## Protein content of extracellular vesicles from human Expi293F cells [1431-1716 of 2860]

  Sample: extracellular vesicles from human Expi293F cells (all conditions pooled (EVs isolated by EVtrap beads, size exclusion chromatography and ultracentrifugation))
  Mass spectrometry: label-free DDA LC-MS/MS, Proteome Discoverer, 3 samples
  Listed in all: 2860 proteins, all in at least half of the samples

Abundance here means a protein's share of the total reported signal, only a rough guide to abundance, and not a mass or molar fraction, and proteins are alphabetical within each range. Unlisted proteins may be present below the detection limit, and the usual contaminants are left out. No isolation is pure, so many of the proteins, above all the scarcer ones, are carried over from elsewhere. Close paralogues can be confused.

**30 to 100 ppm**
gene	accession	name
A0A2R8YDQ0	A0A2R8YDQ0	Vacuolar protein sorting-associated protein 33B
ABCC1	A0A7I2V2E0	ABC-type glutathione-S-conjugate transporter
ABHD14B	Q96IU4	Putative protein-lysine deacylase ABHD14B
ABI3BP	H7C556	Target of Nesh-SH3
ABRAXAS2	Q15018	BRISC complex subunit Abraxas 2
ACBD3	Q9H3P7	Golgi resident protein GCP60
ACE	A0A0A0MSN4	Angiotensin-converting enzyme
ACTR1B	P42025	Beta-centractin
AKAP9	A0A7P0T939	A-kinase anchor protein 9
ALDH1A1	P00352	Aldehyde dehydrogenase 1A1
ALDOC	P09972	Fructose-bisphosphate aldolase C
ALPL	P05186	Alkaline phosphatase, tissue-nonspecific isozyme
ANK3	Q12955	Ankyrin-3
ANP32B	Q92688	Acidic leucine-rich nuclear phosphoprotein 32 family member B
ANTXR2	A0A7P0Z4A8	Anthrax toxin receptor
AP3D1	O14617	AP-3 complex subunit delta-1
APPL1	Q9UKG1	DCC-interacting protein 13-alpha
ARFIP1	P53367	Arfaptin-1
ARHGEF1	Q92888	Rho guanine nucleotide exchange factor 1
ARL1	F8VYN9	ADP-ribosylation factor-like protein 1
ARL2	P36404	ADP-ribosylation factor-like protein 2
ARMC8	Q8IUR7	Armadillo repeat-containing protein 8
ARPC1A	Q92747	Actin-related protein 2/3 complex subunit 1A
ARPC1B	O15143	Actin-related protein 2/3 complex subunit 1B
ARPC4	P59998	Actin-related protein 2/3 complex subunit 4
ATG16L1	E7EVC7	Autophagy-related protein 16-1
ATP6V1C1	P21283	V-type proton ATPase subunit C 1
AVL9	B8ZZW5	Late secretory pathway protein AVL9 homolog
B4GALT1	P15291	Beta-1,4-galactosyltransferase 1
BCAM	P50895	Basal cell adhesion molecule
BCAP31	P51572	B-cell receptor-associated protein 31
BCHE	P06276	Cholinesterase
BDH2	Q9BUT1	Dehydrogenase/reductase SDR family member 6
BLVRB	P30043	Flavin reductase (NADPH)
BTF3	D6RDG3	Transcription factor BTF3
CA2	P00918	Carbonic anhydrase 2
CAPN1	P07384	Calpain-1 catalytic subunit
CAPZA2	P47755	F-actin-capping protein subunit alpha-2
CAST	A0A0C4DGB5	Calpain inhibitor
CBS	P35520	Cystathionine beta-synthase
CCAR1	Q8IX12	Cell division cycle and apoptosis regulator protein 1
CCDC22	O60826	Coiled-coil domain-containing protein 22
CCDC6	Q16204	Coiled-coil domain-containing protein 6
CCDC93	F8W9X7	Coiled-coil domain-containing protein 93
CDC42BPA	Q5VT25	Serine/threonine-protein kinase MRCK alpha
CDC5L	Q99459	Cell division cycle 5-like protein
CDK5	Q00535	Cyclin-dependent kinase 5
CDV3	Q9UKY7	Protein CDV3 homolog
CHML	P26374	Rab proteins geranylgeranyltransferase component A 2
CILP2	K7EPJ4	Cartilage intermediate layer protein 2
CIP2A	A0A087X211	Protein CIP2A
CLNS1A	E9PMI6	Chloride channel, nucleotide sensitive 1A
CMAS	Q8NFW8	N-acylneuraminate cytidylyltransferase
CORO7	P57737	Coronin-7
CPSF6	F8WJN3	Cleavage and polyadenylation specificity factor subunit 6
CSNK1A1	D6RGE5	Casein kinase I isoform alpha
CSNK1G3	Q9Y6M4	Casein kinase I isoform gamma-3
CSNK2A1	E7EU96	Casein kinase II subunit alpha
CSPG5	O95196	Chondroitin sulfate proteoglycan 5
CSRP1	E9PS42	Cysteine and glycine-rich protein 1
CSTF1	Q05048	Cleavage stimulation factor subunit 1
CSTF2	P33240	Cleavage stimulation factor subunit 2
CTBP2	P56545	C-terminal-binding protein 2
DBR1	Q9UK59	Lariat debranching enzyme
DCK	P27707	Deoxycytidine kinase
DCTN3	O75935	Dynactin subunit 3
DCTN4	Q9UJW0	Dynactin subunit 4
DCXR	J3KS22	L-xylulose reductase
DDAH2	Q5SRR8	Dimethylargininase
DERA	Q9Y315	Deoxyribose-phosphate aldolase
DKC1	O60832	H/ACA ribonucleoprotein complex subunit DKC1
DLGAP5	Q15398	Disks large-associated protein 5
DNAJC13	O75165	DnaJ homolog subfamily C member 13
DOCK7	Q96N67	Dedicator of cytokinesis protein 7
DOP1B	Q9Y3R5	Protein DOP1B
DPP9	Q86TI2	Dipeptidyl peptidase 9
DPYSL5	Q9BPU6	Dihydropyrimidinase-related protein 5
EEF1E1	D6RCQ0	Eukaryotic translation elongation factor 1 epsilon-1
EFNB2	P52799	Ephrin-B2
EGFL7	Q9UHF1	Epidermal growth factor-like protein 7
EHBP1	Q8NDI1	EH domain-binding protein 1
EIF2AK2	A0A7P0TBA9	Interferon-induced, double-stranded RNA-activated protein kinase
EIF2B3	Q9NR50	Translation initiation factor eIF2B subunit gamma
EIF4G3	A0A0U1RQK7	Eukaryotic translation initiation factor 4 gamma 3
EIF4H	A0A7I2V4E4	Eukaryotic translation initiation factor 4H
EML2	O95834	Echinoderm microtubule-associated protein-like 2
ENSA	A6NMQ3	Alpha-endosulfine
EPHB2	B1AKC9	Receptor protein-tyrosine kinase
EPN1	Q9Y6I3	Epsin-1
EXOC6B	Q9Y2D4	Exocyst complex component 6B
FAF1	Q9UNN5	FAS-associated factor 1
FAM120A	Q9NZB2	Constitutive coactivator of PPAR-gamma-like protein 1
FAM234A	C9K0C5	Protein FAM234A
FAM98B	Q52LJ0	Protein FAM98B
FSTL1	Q12841	Follistatin-related protein 1
FUBP3	Q96I24	Far upstream element-binding protein 3
FURIN	P09958	Furin
GABARAPL2	P60520	Gamma-aminobutyric acid receptor-associated protein-like 2
GAL3ST1	Q99999	Galactosylceramide sulfotransferase
GALNT2	Q10471	Polypeptide N-acetylgalactosaminyltransferase 2
GCA	P28676	Grancalcin
GEMIN5	Q8TEQ6	Gem-associated protein 5
GGPS1	O95749	Geranylgeranyl pyrophosphate synthase
GINS3	Q9BRX5	DNA replication complex GINS protein PSF3
GLMN	Q92990	Glomulin
GMPR	P36959	GMP reductase 1
GNE	Q9Y223	Bifunctional UDP-N-acetylglucosamine 2-epimerase/N-acetylmannosamine kinase
GOLPH3	Q9H4A6	Golgi phosphoprotein 3
GSS	P48637	Glutathione synthetase
HAGH	Q16775	Hydroxyacylglutathione hydrolase, mitochondrial
HINT3	Q9NQE9	Adenosine 5'-monophosphoramidase HINT3
HIP1R	O75146	Huntingtin-interacting protein 1-related protein
HLA-B	P01889	HLA class I histocompatibility antigen, B alpha chain
HNRNPUL2-BSCL2	H3BQZ7	Heterogeneous nuclear ribonucleoprotein U-like protein 2
HS6ST2	Q96MM7	Heparan-sulfate 6-O-sulfotransferase 2
HSPA2	P54652	Heat shock-related 70 kDa protein 2
IFNGR1	A0A2R8YFL3	Interferon gamma receptor 1
IGLL5	A0A0B4J231	Immunoglobulin lambda-like polypeptide 5
ILK	A0A0A0MTH3	59 kDa serine/threonine-protein kinase
IPO9	Q96P70	Importin-9
JAK1	P23458	Tyrosine-protein kinase JAK1
KIF23	A0A7I2V5Y5	Kinesin-like protein
KIFBP	A0A1B0GUA3	KIF-binding protein
KLC2	Q9H0B6	Kinesin light chain 2
KPNA1	P52294	Importin subunit alpha-5
KPNA3	O00505	Importin subunit alpha-4
KPNA4	O00629	Importin subunit alpha-3
KPNA6	O60684	Importin subunit alpha-7
KRT8	P05787	Keratin, type II cytoskeletal 8
LAMTOR2	Q9Y2Q5	Ragulator complex protein LAMTOR2
LAMTOR5	R4GMU8	Late endosomal/lysosomal adaptor and MAPK and MTOR activator 5
LANCL1	O43813	Glutathione S-transferase LANCL1
LASP1	F6S2S5	LIM and SH3 domain protein 1
LCMT1	Q9UIC8	Leucine carboxyl methyltransferase 1
LIMA1	F8VRN8	LIM domain and actin-binding protein 1
LIPG	Q9Y5X9	Endothelial lipase
LLGL2	J3QRV5	LLGL scribble cell polarity complex component 2
LMAN2	D6RBV2	Vesicular integral-membrane protein VIP36
LSAMP	Q13449	Limbic system-associated membrane protein
LUC7L2	Q9Y383	Putative RNA-binding protein Luc7-like 2
LUC7L3	O95232	Luc7-like protein 3
MACROH2A1	O75367	Core histone macro-H2A.1
MCMBP	Q9BTE3	Mini-chromosome maintenance complex-binding protein
MEMO1	Q9Y316	Protein MEMO1
METAP2	F8VQZ7	Methionine aminopeptidase 2
METRNL	Q641Q3	Meteorin-like protein
MMS19	Q96T76	MMS19 nucleotide excision repair protein homolog
MOV10	Q5JR04	RNA helicase
MPP2	A0A0D9SFF8	MAGUK p55 subfamily member 2
MRE11	P49959	Double-strand break repair protein MRE11
MTOR	P42345	Serine/threonine-protein kinase mTOR
MVB12A	Q96EY5	Multivesicular body subunit 12A
MYG1	F8VQQ3	MYG1 exonuclease
NAXE	Q8NCW5	NAD(P)H-hydrate epimerase
NCAPG	Q9BPX3	Condensin complex subunit 3
NCBP1	Q09161	Nuclear cap-binding protein subunit 1
NCR3LG1	Q68D85	Natural cytotoxicity triggering receptor 3 ligand 1
NECTIN2	Q92692	Nectin-2
NELFB	A0A5H1ZRP4	Negative elongation factor B
NEU1	Q99519	Sialidase-1
NHERF2	Q15599	Na(+)/H(+) exchange regulatory cofactor NHE-RF2
NHLRC2	Q8NBF2	NHL repeat-containing protein 2
NIBAN1	Q9BZQ8	Protein Niban 1
NIT1	Q86X76	Deaminated glutathione amidase
NOMO2	Q5JPE7	BOS complex subunit NOMO2
NRBP1	Q9UHY1	Nuclear receptor-binding protein
NTPCR	Q5TDF0	Cancer-related nucleoside-triphosphatase
NUP43	Q8NFH3	Nucleoporin Nup43
OCRL	Q01968	Inositol polyphosphate 5-phosphatase OCRL
OGFOD1	A0A0A0MTR2	Prolyl 3-hydroxylase OGFOD1
OSBPL9	Q96SU4	Oxysterol-binding protein-related protein 9
OSTF1	Q92882	Osteoclast-stimulating factor 1
PAAF1	Q9BRP4	Proteasomal ATPase-associated factor 1
PAK4	O96013	Serine/threonine-protein kinase PAK 4
PCDH7	O60245	Protocadherin-7
PCOLCE	Q15113	Procollagen C-endopeptidase enhancer 1
PCYT2	I3L1R7	CTP:phosphoethanolamine cytidylyltransferase
PDE12	F6T1Q0	2',5'-phosphodiesterase 12
PDXK	F2Z2Y4	Pyridoxal kinase
PFDN1	E5RGS4	Prefoldin subunit 1
PGP	A6NDG6	Glycerol-3-phosphate phosphatase
PHACTR4	Q8IZ21	Phosphatase and actin regulator 4
PHF5A	Q7RTV0	PHD finger-like domain-containing protein 5A
PIP4K2A	P48426	Phosphatidylinositol 5-phosphate 4-kinase type-2 alpha
PIP5K1A	A6PW57	Phosphatidylinositol 4-phosphate 5-kinase type-1 alpha
PKN1	Q16512	Serine/threonine-protein kinase N1
PKP2	Q99959	Plakophilin-2
PLAA	Q9Y263	Phospholipase A-2-activating protein
PMM2	A0A804HKA7	Phosphomannomutase 2
PPP6C	O00743	Serine/threonine-protein phosphatase 6 catalytic subunit
PPP6R1	Q9UPN7	Serine/threonine-protein phosphatase 6 regulatory subunit 1
PPWD1	Q96BP3	Peptidylprolyl isomerase domain and WD repeat-containing protein 1
PRDX5	P30044	Peroxiredoxin-5, mitochondrial
PRKAG1	P54619	5'-AMP-activated protein kinase subunit gamma-1
PSMB5	P28074	Proteasome subunit beta type-5
PSMG1	O95456	Proteasome assembly chaperone 1
PSPC1	Q8WXF1	Paraspeckle component 1
PTP4A2	E9PRR9	Protein tyrosine phosphatase type IVA 2
PTPA	F6WIT2	Serine/threonine-protein phosphatase 2A activator
PYCR3	Q53H96	Pyrroline-5-carboxylate reductase 3
QSOX2	Q6ZRP7	Sulfhydryl oxidase 2
QTRT1	Q9BXR0	Queuine tRNA-ribosyltransferase catalytic subunit 1
RAB11A	P62491	Ras-related protein Rab-11A
RAB11FIP1	Q6WKZ4	Rab11 family-interacting protein 1
RAB11FIP5	A0A1B0GTL5	Rab11 family-interacting protein 5
RAB12	A0A3B3ITT1	Ras-related protein Rab-12
RAB18	Q9NP72	Ras-related protein Rab-18
RAB34	Q9BZG1	Ras-related protein Rab-34
RACGAP1	Q9H0H5	Rac GTPase-activating protein 1
RAD23A	A0A494C0B4	UV excision repair protein RAD23 homolog A
RAP1GDS1	P52306	Rap1 GTPase-GDP dissociation stimulator 1
RBM22	Q9NW64	Pre-mRNA-splicing factor RBM22
RBM4	Q9BWF3	RNA-binding protein 4
REEP5	Q00765	Receptor expression-enhancing protein 5
REPS1	Q96D71	RalBP1-associated Eps domain-containing protein 1
RFC2	P35250	Replication factor C subunit 2
RIDA	H0YB34	2-iminobutanoate/2-iminopropanoate deaminase
RPL19	A0A7I2V4U6	Ribosomal protein L19
RPL32	D3YTB1	60S ribosomal protein L32
RTN4	Q9NQC3	Reticulon-4
SAAL1	Q96ER3	Protein SAAL1
SAFB	Q15424	Scaffold attachment factor B1
SEC23IP	Q9Y6Y8	SEC23-interacting protein
SEMA3D	O95025	Semaphorin-3D
SEPTIN8	Q92599	Septin-8
SERINC1	Q9NRX5	Serine incorporator 1
SF3B6	Q9Y3B4	Splicing factor 3B subunit 6
SH3GLB2	B7ZC38	Endophilin-B2
SLC20A1	Q8WUM9	Sodium-dependent phosphate transporter 1
SLC2A1	P11166	Solute carrier family 2, facilitated glucose transporter member 1
SLC35F2	Q8IXU6	Solute carrier family 35 member F2
SLC39A14	Q15043	Metal cation symporter ZIP14
SLC7A1	P30825	High affinity cationic amino acid transporter 1
SLIT2	O94813	Slit homolog 2 protein
SNAP29	O95721	Synaptosomal-associated protein 29
SNRNP70	P08621	U1 small nuclear ribonucleoprotein 70 kDa
SNTB1	Q13884	Beta-1-syntrophin
SNX1	Q13596	Sorting nexin-1
SNX5	Q9Y5X3	Sorting nexin-5
SPARC	P09486	SPARC
SPATA5	A0A6Q8PGU6	Vesicle-fusing ATPase
SPTBN2	O15020	Spectrin beta chain, non-erythrocytic 2
SRC	P12931	Proto-oncogene tyrosine-protein kinase Src
SRP9	P49458	Signal recognition particle 9 kDa protein
SRSF3	A0A087X2D0	Serine/arginine-rich-splicing factor 3
STAT1	P42224	Signal transducer and activator of transcription 1-alpha/beta
STEAP3	Q658P3	Metalloreductase STEAP3
STK3	Q13188	Serine/threonine-protein kinase 3
STRN3	Q13033	Striatin-3
SUPT6H	Q7KZ85	Transcription elongation factor SPT6
SYMPK	Q92797	Symplekin
TBC1D13	Q9NVG8	TBC1 domain family member 13
TBC1D4	O60343	TBC1 domain family member 4
TCOF1	E7ETY2	Treacle protein
TGFBR3	Q03167	Transforming growth factor beta receptor type 3
THSD4	Q6ZMP0	Thrombospondin type-1 domain-containing protein 4
THYN1	Q9P016	Thymocyte nuclear protein 1
TMEM30A	A0A669KBF5	Cell cycle control protein
TNPO3	E9PFH4	Transportin-3
TOP1	P11387	DNA topoisomerase 1
TP53BP1	Q12888	TP53-binding protein 1
TP53RK	Q96S44	EKC/KEOPS complex subunit TP53RK
TPBG	Q13641	Trophoblast glycoprotein
TPM3	J3KN67	Tropomyosin alpha-3 chain
TRAPPC3	O43617	Trafficking protein particle complex subunit 3
TSPAN15	O95858	Tetraspanin-15
TSPAN31	F8VS78	Tetraspanin-31
TSPAN9	O75954	Tetraspanin-9
TTC38	Q5R3I4	Tetratricopeptide repeat protein 38
UAP1	Q16222	UDP-N-acetylhexosamine pyrophosphorylase
UBE2L3	P68036	Ubiquitin-conjugating enzyme E2 L3
UBTD2	Q8WUN7	Ubiquitin domain-containing protein 2
UFD1	Q92890	Ubiquitin recognition factor in ER-associated degradation protein 1
ULBP2	Q9BZM5	UL16-binding protein 2
USP39	Q53GS9	Ubiquitin carboxyl-terminal hydrolase 39
VAMP7	P51809	Vesicle-associated membrane protein 7
VPS25	Q9BRG1	Vacuolar protein-sorting-associated protein 25
VPS26A	O75436	Vacuolar protein sorting-associated protein 26A
VPS51	Q9UID3	Vacuolar protein sorting-associated protein 51 homolog
WARS1	P23381	Tryptophan--tRNA ligase, cytoplasmic
WDR48	Q8TAF3	WD repeat-containing protein 48
WDR5	P61964	WD repeat-containing protein 5
XRN2	Q9H0D6	5'-3' exoribonuclease 2
ZNRD2	G3V1B8	Protein ZNRD2
ZW10	O43264	Centromere/kinetochore protein zw10 homolog
ZYX	H0Y2Y8	Zyxin